**HOMER1 (Homer scaffold protein 1), Macaca fascicularis**

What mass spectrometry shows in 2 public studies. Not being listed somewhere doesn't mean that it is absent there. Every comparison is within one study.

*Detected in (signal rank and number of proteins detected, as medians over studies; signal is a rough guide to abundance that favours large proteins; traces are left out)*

• cerebral cortex; no. 520 of 5300 (1 study)
• spinal cord; no. 2900 of 5200 (1 study)

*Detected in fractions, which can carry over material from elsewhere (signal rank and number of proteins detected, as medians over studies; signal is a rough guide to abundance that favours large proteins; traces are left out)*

• cerebral cortex, synaptosomes; no. 510 of 7900 (1 study)